Caenorhabditis elegans cpb-3 Cytoplasmic polyadenylation element-binding protein 3 [O01835]

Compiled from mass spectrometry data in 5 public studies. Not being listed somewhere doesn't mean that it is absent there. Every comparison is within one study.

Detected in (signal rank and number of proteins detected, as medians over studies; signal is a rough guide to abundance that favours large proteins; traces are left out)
- young adult  no. 2100 of 5400 (1 study)
- gonad  no. 1800 of 2700 (1 study)

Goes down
- adult day 12 vs adult day 2, both control RNAi — whole adult Caenorhabditis elegans worms fed E. coli HT115 — 1.7-fold (n=5)
- cisplatin (300 ug/ml, 6 h) vs untreated — 1-day-old adult Caenorhabditis elegans wild-type worms — 1.3-fold (n=4)

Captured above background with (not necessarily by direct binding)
- DAF-16::TurboID pull-down vs control line pull-down, wild-type background — streptavidin pull-downs of biotinylated proteins from whole Caenorhabditis elegans animals — quantified only in DAF-16 wild type (n=3)
- DAF-16::TurboID pull-down in daf-2(e1370) vs control line pull-down — streptavidin pull-downs of biotinylated proteins from whole Caenorhabditis elegans animals — quantified only in DAF-16 daf-2 (n=3)
- UV-crosslinked vs non-crosslinked oligo(dT) capture, wild type — oligo(dT) pull-downs from young adult wild-type Caenorhabditis elegans worms — 27-fold (n=2)
- UV-crosslinked vs non-crosslinked oligo(dT) capture, vhl-1(ok161) mutant — oligo(dT) pull-downs from young adult vhl-1(ok161) mutant Caenorhabditis elegans worms — 110-fold (n=2)